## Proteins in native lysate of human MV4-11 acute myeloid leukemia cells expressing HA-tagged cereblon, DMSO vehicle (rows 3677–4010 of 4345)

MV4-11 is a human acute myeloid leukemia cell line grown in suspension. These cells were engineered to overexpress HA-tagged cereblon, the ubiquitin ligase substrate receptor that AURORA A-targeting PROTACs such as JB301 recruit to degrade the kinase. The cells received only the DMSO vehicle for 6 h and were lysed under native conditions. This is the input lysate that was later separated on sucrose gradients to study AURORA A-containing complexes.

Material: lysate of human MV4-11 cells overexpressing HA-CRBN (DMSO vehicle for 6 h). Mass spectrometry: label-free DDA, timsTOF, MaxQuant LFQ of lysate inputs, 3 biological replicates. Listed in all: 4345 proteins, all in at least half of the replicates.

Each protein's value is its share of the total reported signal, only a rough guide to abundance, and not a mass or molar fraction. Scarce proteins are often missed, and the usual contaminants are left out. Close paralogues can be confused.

Rank,Symbol,Protein name,Abundance (ppm)
3677,SDF2,Stromal cell-derived factor 2,18
3678,SLC39A6,Zinc transporter ZIP6,18
3679,RXRA,Retinoic acid receptor RXR-alpha,18
3680,NUDT4/NUDT4B/NUDT11/…,Diphosphoinositol polyphosphate phosphohydrolase 2,18
3681,NAA80,N-alpha-acetyltransferase 80,18
3682,DBT,"Lipoamide acyltransferase component of branched-chain alpha-keto acid dehydrogenase complex, mitochondrial",18
3683,FBXO6,F-box only protein 6,18
3684,TAF6,Transcription initiation factor TFIID subunit 6,18
3685,SLC25A19,Mitochondrial thiamine pyrophosphate carrier,17
3686,LAS1L,Ribosomal biogenesis protein LAS1L,17
3687,MED15,Mediator of RNA polymerase II transcription subunit 15,17
3688,DLGAP5,Disks large-associated protein 5,17
3689,ELL,RNA polymerase II elongation factor ELL,17
3690,CASP4,Caspase-4,17
3691,INTS9,Integrator complex subunit 9,17
3692,MAZ,Myc-associated zinc finger protein,17
3693,ORC2,Origin recognition complex subunit 2,17
3694,CDK2AP1/CDK2AP2,Cyclin-dependent kinase 2-associated protein 1,17
3695,IL16,Pro-interleukin-16,17
3696,STK17B,Serine/threonine-protein kinase 17B,17
3697,GAB2,GRB2-associated-binding protein 2,17
3698,COMMD7,COMM domain-containing protein 7,17
3699,CASP8,Caspase-8,17
3700,MRFAP1/MRFAP1L1,MORF4 family-associated protein 1,17
3701,PPIP5K2,Inositol hexakisphosphate and diphosphoinositol-pentakisphosphate kinase 2,17
3702,ZFP36L2,mRNA decay activator protein ZFP36L2,17
3703,BMS1,Ribosome biogenesis protein BMS1 homolog,17
3704,MGRN1,E3 ubiquitin-protein ligase MGRN1,17
3705,TMEM201,Transmembrane protein 201,17
3706,METTL16,RNA N(6)-adenosine-methyltransferase METTL16,17
3707,PLEKHB2,Pleckstrin homology domain-containing family B member 2,17
3708,PDP1,"[Pyruvate dehydrogenase [acetyl-transferring]]-phosphatase 1, mitochondrial",17
3709,CMAS,N-acylneuraminate cytidylyltransferase,17
3710,TRAPPC12,Trafficking protein particle complex subunit 12,17
3711,SMAP1,Stromal membrane-associated protein 1,17
3712,SPECC1,Cytospin-B,17
3713,MTMR14,"Phosphatidylinositol-3,5-bisphosphate 3-phosphatase MTMR14",17
3714,GNPAT,Dihydroxyacetone phosphate acyltransferase,17
3715,MED17,Mediator of RNA polymerase II transcription subunit 17,17
3716,CPQ,Carboxypeptidase Q,17
3717,EAPP,E2F-associated phosphoprotein,17
3718,PRRC2B,Protein PRRC2B,17
3719,REEP6,Receptor expression-enhancing protein 6,17
3720,CDC42EP3,Cdc42 effector protein 3,17
3721,NSUN5,28S rRNA (cytosine-C(5))-methyltransferase,17
3722,PIKFYVE,1-phosphatidylinositol 3-phosphate 5-kinase,17
3723,PDHX,"Pyruvate dehydrogenase protein X component, mitochondrial",17
3724,SEC61G,Protein transport protein Sec61 subunit gamma,17
3725,AKT2,RAC-beta serine/threonine-protein kinase,17
3726,PLA2G15,Lysosomal phospholipase A and acyltransferase,17
3727,CHEK1,Serine/threonine-protein kinase Chk1,17
3728,RPS6KB1,Ribosomal protein S6 kinase beta-1,17
3729,PAAF1,Proteasomal ATPase-associated factor 1,17
3730,MEAF6,Chromatin modification-related protein MEAF6,17
3731,HDAC3,Histone deacetylase 3,17
3732,DAXX,Death domain-associated protein 6,17
3733,HPF1,Histone PARylation factor 1,17
3734,IL3RA,Interleukin-3 receptor subunit alpha,17
3735,ZNHIT6,Box C/D snoRNA protein 1,17
3736,INTS3,Integrator complex subunit 3,17
3737,CLCN7,H(+)/Cl(-) exchange transporter 7,17
3738,KHDC4,KH homology domain-containing protein 4,17
3739,CNOT6L,CCR4-NOT transcription complex subunit 6-like,17
3740,ZBTB7A,Zinc finger and BTB domain-containing protein 7A,17
3741,TTC33,Tetratricopeptide repeat protein 33,17
3742,CASP2,Caspase-2,17
3743,POP4,Ribonuclease P protein subunit p29,17
3744,CAST,Calpastatin,17
3745,STK24,Serine/threonine-protein kinase 24,17
3746,GFER,FAD-linked sulfhydryl oxidase ALR,17
3747,PARVB,Beta-parvin,17
3748,CREBBP,CREB-binding protein,17
3749,MED20,Mediator of RNA polymerase II transcription subunit 20,16
3750,PIK3R4,Phosphoinositide 3-kinase regulatory subunit 4,16
3751,SHC1,SHC-transforming protein 1,16
3752,PRPF39,Pre-mRNA-processing factor 39,16
3753,SPNS1,Protein spinster homolog 1,16
3754,VIPAS39,Spermatogenesis-defective protein 39 homolog,16
3755,ABHD11,sn-1-specific diacylglycerol lipase ABHD11,16
3756,PIAS4,E3 SUMO-protein ligase PIAS4,16
3757,NOL10,Nucleolar protein 10,16
3758,NKAP/NKAPL,NF-kappa-B-activating protein,16
3759,TNRC6B,Trinucleotide repeat-containing gene 6B protein,16
3760,SPEN,Msx2-interacting protein,16
3761,CRYZL1,Quinone oxidoreductase-like protein 1,16
3762,DHX38,Pre-mRNA-splicing factor ATP-dependent RNA helicase PRP16,16
3763,DDX49,Probable ATP-dependent RNA helicase DDX49,16
3764,SRXN1,Sulfiredoxin-1,16
3765,TRAPPC6A,Trafficking protein particle complex subunit 6A,16
3766,CTU1,Cytoplasmic tRNA 2-thiolation protein 1,16
3767,GTF3C3,General transcription factor 3C polypeptide 3,16
3768,REPIN1,DNA-binding protein REPIN1,16
3769,PTGR3,Prostaglandin reductase 3,16
3770,METTL3,N(6)-adenosine-methyltransferase catalytic subunit METTL3,16
3771,YIF1A,Protein YIF1A,16
3772,TMED1,Transmembrane emp24 domain-containing protein 1,16
3773,ANKRD22,Ankyrin repeat domain-containing protein 22,16
3774,PURB,Transcriptional regulator protein Pur-beta,16
3775,FNTB,Protein farnesyltransferase subunit beta,16
3776,UBE2L6,Ubiquitin/ISG15-conjugating enzyme E2 L6,16
3777,GPD1L,Glycerol-3-phosphate dehydrogenase 1-like protein,16
3778,SMCHD1,Structural maintenance of chromosomes flexible hinge domain-containing protein 1,16
3779,ATXN3,Ataxin-3,16
3780,GTF3C1,General transcription factor 3C polypeptide 1,16
3781,SNX8,Sorting nexin-8,16
3782,SEC24B,Protein transport protein Sec24B,16
3783,FLI1,Friend leukemia integration 1 transcription factor,16
3784,CTNNA2,Catenin alpha-2,16
3785,RAP2B,Ras-related protein Rap-2b,16
3786,MILR1,Allergin-1,16
3787,WDR75,WD repeat-containing protein 75,16
3788,LIG3,DNA ligase 3,16
3789,BUD13,BUD13 homolog,16
3790,MRPL18,Large ribosomal subunit protein uL18m,16
3791,MYO9B,Unconventional myosin-IXb,16
3792,INTS12,Integrator complex subunit 12,16
3793,KIF23,Kinesin-like protein KIF23,16
3794,RIMOC1,RAB7A-interacting MON1-CCZ1 complex subunit 1,16
3795,SLC25A12,"Electrogenic aspartate/glutamate antiporter SLC25A12, mitochondrial",16
3796,CCZ1/CCZ1B,Vacuolar fusion protein CCZ1 homolog,16
3797,MATK,Megakaryocyte-associated tyrosine-protein kinase,16
3798,DDX51,ATP-dependent RNA helicase DDX51,16
3799,IRF2BP1,Interferon regulatory factor 2-binding protein 1,16
3800,ATG13,Autophagy-related protein 13,16
3801,RREB1,Ras-responsive element-binding protein 1,16
3802,FOCAD,Focadhesin,16
3803,HEATR5B,HEAT repeat-containing protein 5B,15
3804,TOM1L1,TOM1-like protein 1,15
3805,ARHGEF18,Rho guanine nucleotide exchange factor 18,15
3806,RIOK2,Serine/threonine-protein kinase RIO2,15
3807,RPP25L,Ribonuclease P protein subunit p25-like protein,15
3808,RABL3,Rab-like protein 3,15
3809,FAM91A1,Protein FAM91A1,15
3810,HMGN5,High mobility group nucleosome-binding domain-containing protein 5,15
3811,CD276,CD276 antigen,15
3812,PEX11B,Peroxisomal membrane protein 11B,15
3813,RINT1,RAD50-interacting protein 1,15
3814,USE1,Vesicle transport protein USE1,15
3815,NEK6,Serine/threonine-protein kinase Nek6,15
3816,NUF2,Kinetochore protein Nuf2,15
3817,ARV1,Protein ARV1,15
3818,FRMD6,FERM domain-containing protein 6,15
3819,MT-ND4,NADH-ubiquinone oxidoreductase chain 4,15
3820,NUDT19,Acyl-coenzyme A diphosphatase NUDT19,15
3821,NRAS,GTPase NRas,15
3822,RIPK1,Receptor-interacting serine/threonine-protein kinase 1,15
3823,CAMK2G,Calcium/calmodulin-dependent protein kinase type II subunit gamma,15
3824,OSBPL5,Oxysterol-binding protein-related protein 5,15
3825,ATAD3B,ATPase family AAA domain-containing protein 3B,15
3826,GRN,Progranulin,15
3827,NUMB,Protein numb homolog,15
3828,IRAK4,Interleukin-1 receptor-associated kinase 4,15
3829,GPD2,"Glycerol-3-phosphate dehydrogenase, mitochondrial",15
3830,PRIM2,DNA primase large subunit,15
3831,ERGIC1,Endoplasmic reticulum-Golgi intermediate compartment protein 1,15
3832,CHAF1B,Chromatin assembly factor 1 subunit B,15
3833,COQ8A,"Atypical kinase COQ8A, mitochondrial",15
3834,SUGP2,SURP and G-patch domain-containing protein 2,15
3835,HMGXB4,HMG domain-containing protein 4,15
3836,DDX10,Probable ATP-dependent RNA helicase DDX10,15
3837,LRRC58,Leucine-rich repeat-containing protein 58,15
3838,ERCC5,DNA excision repair protein ERCC-5,15
3839,TM9SF1,Transmembrane 9 superfamily member 1,15
3840,PCBD2,Pterin-4-alpha-carbinolamine dehydratase 2,15
3841,ATP2B1,Plasma membrane calcium-transporting ATPase 1,15
3842,RNF138,E3 ubiquitin-protein ligase RNF138,15
3843,MAVS,Mitochondrial antiviral-signaling protein,15
3844,TARS2,"Threonine--tRNA ligase, mitochondrial",15
3845,NFRKB,Nuclear factor related to kappa-B-binding protein,15
3846,PTPMT1,Phosphatidylglycerophosphatase and protein-tyrosine phosphatase 1,15
3847,PREX1,"Phosphatidylinositol 3,4,5-trisphosphate-dependent Rac exchanger 1 protein",15
3848,CCDC88A,Girdin,15
3849,FBXO30,F-box only protein 30,15
3850,RRAGC,Ras-related GTP-binding protein C,15
3851,CXorf38,Uncharacterized protein CXorf38,15
3852,SCYL2,SCY1-like protein 2,15
3853,GPATCH4,G patch domain-containing protein 4,15
3854,RBBP9,Serine hydrolase RBBP9,15
3855,LRRC8D,Volume-regulated anion channel subunit LRRC8D,15
3856,RNF181,E3 ubiquitin-protein ligase RNF181,15
3857,KCTD5,BTB/POZ domain-containing protein KCTD5,15
3858,SPAG5,Sperm-associated antigen 5,15
3859,UBE2J1,Ubiquitin-conjugating enzyme E2 J1,15
3860,VAC14,Protein VAC14 homolog,15
3861,TMEM68,DGAT1/2-independent enzyme synthesizing storage lipids,14
3862,CXXC1,CXXC-type zinc finger protein 1,14
3863,BAG3,BAG family molecular chaperone regulator 3,14
3864,FUCA1,Tissue alpha-L-fucosidase,14
3865,NEDD1,Protein NEDD1,14
3866,HECTD1,E3 ubiquitin-protein ligase HECTD1,14
3867,DPH2,2-(3-amino-3-carboxypropyl)histidine synthase subunit 2,14
3868,DGAT1,Diacylglycerol O-acyltransferase 1,14
3869,SSNA1,Microtubule nucleation factor SSNA1,14
3870,NAA40,N-alpha-acetyltransferase 40,14
3871,MRPS2,Small ribosomal subunit protein uS2m,14
3872,MED25,Mediator of RNA polymerase II transcription subunit 25,14
3873,MRPL34,Large ribosomal subunit protein bL34m,14
3874,EXOC5,Exocyst complex component 5,14
3875,PAPSS1,Bifunctional 3'-phosphoadenosine 5'-phosphosulfate synthase 1,14
3876,ISG20L2,Interferon-stimulated 20 kDa exonuclease-like 2,14
3877,RAD1,Cell cycle checkpoint protein RAD1,14
3878,TSEN34,tRNA-splicing endonuclease subunit Sen34,14
3879,POU2F1,"POU domain, class 2, transcription factor 1",14
3880,ARFGEF2,Brefeldin A-inhibited guanine nucleotide-exchange protein 2,14
3881,EHMT1,Histone-lysine N-methyltransferase EHMT1,14
3882,USP47,Ubiquitin carboxyl-terminal hydrolase 47,14
3883,RSBN1L,Lysine-specific demethylase RSBN1L,14
3884,IGFBP4,Insulin-like growth factor-binding protein 4,14
3885,CCPG1,Cell cycle progression protein 1,14
3886,MNAT1,CDK-activating kinase assembly factor MAT1,14
3887,METTL13,eEF1A lysine and N-terminal methyltransferase,14
3888,ZFAND5,AN1-type zinc finger protein 5,14
3889,GOPC,Golgi-associated PDZ and coiled-coil motif-containing protein,14
3890,CYP20A1,Cytochrome P450 20A1,14
3891,TTC5,Tetratricopeptide repeat protein 5,14
3892,PM20D2,Xaa-Arg dipeptidase,14
3893,FBXO22,F-box only protein 22,14
3894,DUSP12,Dual specificity protein phosphatase 12,14
3895,TUBGCP4,Gamma-tubulin complex component 4,14
3896,CHD1L,Chromodomain-helicase-DNA-binding protein 1-like,14
3897,INO80E,INO80 complex subunit E,14
3898,WDFY4,WD repeat- and FYVE domain-containing protein 4,14
3899,TLK2,Serine/threonine-protein kinase tousled-like 2,14
3900,TOR3A,Torsin-3A,14
3901,FAM114A2,Protein FAM114A2,14
3902,RBFA,"Putative ribosome-binding factor A, mitochondrial",14
3903,WASHC3,WASH complex subunit 3,14
3904,ZNF148,Zinc finger protein 148,14
3905,GPATCH1,G patch domain-containing protein 1,14
3906,SIL1,Nucleotide exchange factor SIL1,14
3907,CEP41,Centrosomal protein of 41 kDa,14
3908,JUNB,Transcription factor JunB,14
3909,RBBP6,E3 ubiquitin-protein ligase RBBP6,14
3910,KATNB1,Katanin p80 WD40 repeat-containing subunit B1,14
3911,LYST,Lysosomal-trafficking regulator,14
3912,GUSB,Beta-glucuronidase,13
3913,PPP4R3B,Serine/threonine-protein phosphatase 4 regulatory subunit 3B,13
3914,MAPKAPK5,MAP kinase-activated protein kinase 5,13
3915,SFSWAP,"Splicing factor, suppressor of white-apricot homolog",13
3916,ELMOD2,ELMO domain-containing protein 2,13
3917,ATPAF2,ATP synthase mitochondrial F1 complex assembly factor 2,13
3918,PTEN,"Phosphatidylinositol 3,4,5-trisphosphate 3-phosphatase and dual-specificity protein phosphatase PTEN",13
3919,TIFAB,TRAF-interacting protein with FHA domain-containing protein B,13
3920,TMEM214,Transmembrane protein 214,13
3921,MRPS18B,Small ribosomal subunit protein mS40,13
3922,STAU2,Double-stranded RNA-binding protein Staufen homolog 2,13
3923,TRPV2,Transient receptor potential cation channel subfamily V member 2,13
3924,QNG1,Queuosine 5'-phosphate N-glycosylase/hydrolase,13
3925,SLC38A10,Solute carrier family 38 member 10,13
3926,GTPBP10,GTP-binding protein 10,13
3927,SLC20A1,Sodium-dependent phosphate transporter 1,13
3928,ANKFY1,Rabankyrin-5,13
3929,USP8,Ubiquitin carboxyl-terminal hydrolase 8,13
3930,CDCA2,Cell division cycle-associated protein 2,13
3931,BRAP,BRCA1-associated protein,13
3932,PSTPIP1,Proline-serine-threonine phosphatase-interacting protein 1,13
3933,ACTR10,Actin-related protein 10,13
3934,FAM234A,Protein FAM234A,13
3935,ODR4,Protein odr-4 homolog,13
3936,TBC1D24,TBC1 domain family member 24,13
3937,PAXBP1,PAX3- and PAX7-binding protein 1,13
3938,ZNHIT2,Zinc finger HIT domain-containing protein 2,13
3939,DGLUCY,"D-glutamate cyclase, mitochondrial",13
3940,RWDD1,RWD domain-containing protein 1,13
3941,PLCB3,"1-phosphatidylinositol 4,5-bisphosphate phosphodiesterase beta-3",13
3942,MIF4GD,MIF4G domain-containing protein,13
3943,PPCDC,Phosphopantothenoylcysteine decarboxylase,13
3944,PIK3C3,Phosphatidylinositol 3-kinase catalytic subunit type 3,13
3945,PTPN2,Tyrosine-protein phosphatase non-receptor type 2,13
3946,ARMCX3,Armadillo repeat-containing X-linked protein 3,13
3947,RMI2,RecQ-mediated genome instability protein 2,13
3948,TRAFD1,TRAF-type zinc finger domain-containing protein 1,13
3949,WIPF1,WAS/WASL-interacting protein family member 1,13
3950,PISD,"Phosphatidylserine decarboxylase proenzyme, mitochondrial",13
3951,KAT7,Histone acetyltransferase KAT7,13
3952,UFSP2,Ufm1-specific protease 2,13
3953,LARS2,"Leucine--tRNA ligase, mitochondrial",13
3954,PRAF2,PRA1 family protein 2,13
3955,PANK2,"Pantothenate kinase 2, mitochondrial",13
3956,ELP6,Elongator complex protein 6,13
3957,HMMR,Hyaluronan mediated motility receptor,13
3958,SP100,Nuclear autoantigen Sp-100,13
3959,COG5,Conserved oligomeric Golgi complex subunit 5,13
3960,DTNBP1,Dysbindin,13
3961,RRP8,Ribosomal RNA-processing protein 8,13
3962,GTF2A2,Transcription initiation factor IIA subunit 2,13
3963,KIN,DNA/RNA-binding protein KIN17,13
3964,TMEM259,Membralin,12
3965,MCM3AP,Germinal-center associated nuclear protein,12
3966,RBM12B,RNA-binding protein 12B,12
3967,PHF3,PHD finger protein 3,12
3968,SLC20A2,Sodium-dependent phosphate transporter 2,12
3969,ATM,Serine-protein kinase ATM,12
3970,RBM19,Probable RNA-binding protein 19,12
3971,CHTF8,Chromosome transmission fidelity protein 8 homolog,12
3972,AKAP17A,A-kinase anchor protein 17A,12
3973,FRYL,Protein furry homolog-like,12
3974,CRNKL1,Crooked neck-like protein 1,12
3975,NSUN4,5-cytosine rRNA methyltransferase NSUN4,12
3976,HAUS6,HAUS augmin-like complex subunit 6,12
3977,UBXN6,UBX domain-containing protein 6,12
3978,SLC5A3,Sodium/myo-inositol cotransporter,12
3979,FOXP1,Forkhead box protein P1,12
3980,DIAPH2,Protein diaphanous homolog 2,12
3981,GPAA1,GPI-anchor transamidase component GPAA1,12
3982,NOL9,Polynucleotide 5'-hydroxyl-kinase NOL9,12
3983,PRKCI,Protein kinase C iota type,12
3984,LMF2,Lipase maturation factor 2,12
3985,EIF2D,Eukaryotic translation initiation factor 2D,12
3986,NCK2,Cytoplasmic protein NCK2,12
3987,SLC7A6,Y+L amino acid transporter 2,12
3988,FGFR1OP2,FGFR1 oncogene partner 2,12
3989,MEIS1/MEIS2,Homeobox protein Meis1,12
3990,MPI,Mannose-6-phosphate isomerase,12
3991,CDCA3,Cell division cycle-associated protein 3,12
3992,DIS3L2,DIS3-like exonuclease 2,12
3993,PPP2R5E,Serine/threonine-protein phosphatase 2A 56 kDa regulatory subunit epsilon isoform,12
3994,ZFPL1,Zinc finger protein-like 1,12
3995,USP3,Ubiquitin carboxyl-terminal hydrolase 3,12
3996,MGAT2,"Alpha-1,6-mannosyl-glycoprotein 2-beta-N-acetylglucosaminyltransferase",12
3997,ROCK2,Rho-associated protein kinase 2,12
3998,SKA2,Spindle and kinetochore-associated protein 2,12
3999,UNG,Uracil-DNA glycosylase,12
4000,RABEPK,Rab9 effector protein with kelch motifs,12
4001,PVR,Poliovirus receptor,12
4002,APTX,Aprataxin,12
4003,TRIM65,E3 ubiquitin-protein ligase TRIM65,12
4004,ZCCHC3,Zinc finger CCHC domain-containing protein 3,12
4005,TENT4B,Terminal nucleotidyltransferase 4B,12
4006,ACOX3,Peroxisomal acyl-coenzyme A oxidase 3,12
4007,ANKLE2,Ankyrin repeat and LEM domain-containing protein 2,12
4008,METTL2B,tRNA N(3)-cytidine methyltransferase METTL2B,12
4009,RAB31,Ras-related protein Rab-31,12
4010,MCUR1,Mitochondrial calcium uniporter regulator 1,12